Title: Gallus gallus Fibronectin type-II domain-containing protein (IGF2R) [A0A1D5P7X1]

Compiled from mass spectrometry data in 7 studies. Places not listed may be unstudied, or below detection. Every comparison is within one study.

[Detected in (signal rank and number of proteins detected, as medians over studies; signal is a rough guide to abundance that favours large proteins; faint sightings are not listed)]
  bursa of Fabricius (Gallus gallus with Reticuloendotheliosis virus): #760 of 5600 (1 study)
  midbrain: #2300 of 5800 (1 study)
  liver: #2900 of 5300 (1 study)
  DT40 cells: #3900 of 6100 (1 study)
  brain: #4100 of 6300 (1 study)

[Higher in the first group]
  day 15 vs day 1 of chondrogenic culture — chondrogenic micromass cultures from chicken embryonic limb bud chondroprogenitor cells — 1.5× (n=3)

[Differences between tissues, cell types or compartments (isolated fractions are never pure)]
  migrasomes (collagen) vs cell body — Gallus gallus embryo cells — 2.3× higher (n=3)